Title: EGM_10303 (tRNA methyltransferase 10 homolog C), Macaca fascicularis

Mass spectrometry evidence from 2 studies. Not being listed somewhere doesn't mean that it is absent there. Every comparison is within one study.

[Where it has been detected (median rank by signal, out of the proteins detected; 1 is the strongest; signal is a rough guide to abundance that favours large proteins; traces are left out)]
  cerebral cortex; no. 2700 of 5300 (1 study)
  liver; no. 2900 of 4300 (1 study)
  spinal cord; no. 3300 of 5200 (1 study)